== BCH1, Protein BCH1, Saccharomyces cerevisiae ==

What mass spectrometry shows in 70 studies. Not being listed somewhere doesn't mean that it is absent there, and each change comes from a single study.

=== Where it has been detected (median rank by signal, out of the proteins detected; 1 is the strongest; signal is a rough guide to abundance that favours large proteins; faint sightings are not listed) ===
* meiotic cells	#740 of 2600 (1 study)
* cultured cells	#1200 of 3300 (65 studies, middle half 990 to 1500)
* colonies	#1300 of 2500 (1 study)

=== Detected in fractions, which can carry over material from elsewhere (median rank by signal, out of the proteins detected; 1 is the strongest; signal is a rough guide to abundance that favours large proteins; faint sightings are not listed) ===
* cultured cells, insoluble fraction	#820 of 3300 (1 study)
* cultured cells, soluble fraction	#780 of 2700 (1 study)
* cultured cells, nucleus	#970 of 3300 (1 study)

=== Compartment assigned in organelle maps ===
* golgi apparatus	yeast cells
* Golgi apparatus	yeast cells

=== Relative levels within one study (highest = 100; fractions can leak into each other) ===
* fractions of cultured cells: cytosol 100, 1,000 g pellet 59, 3,000 g pellet 52, 6,000 g pellet 47, down to 78,000 g pellet 29

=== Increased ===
* Zeocin vs untreated, in wild-type cells — chromatin fraction of alpha-factor G1-arrested Saccharomyces cerevisiae cells — 1.3× (n=3)
* 37 °C for 60 min vs 25 °C, Hsf1-depleted Msn2/4-deleted cells — Saccharomyces cerevisiae cells — 2.5× (n=3)
* Hsf1 depletion with Msn2/Msn4 deletion vs wild type, at 37 °C for 60 min — Saccharomyces cerevisiae cells — 2.9× (n=3)

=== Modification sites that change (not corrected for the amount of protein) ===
* S513 phosphorylation (Q05029): starvation vs exponential growth — Saccharomyces cerevisiae BY4741 cells — 3.9× higher (n=2)
* S516 phosphorylation (Q05029): starvation vs exponential growth — Saccharomyces cerevisiae BY4741 cells — 3× higher (n=2)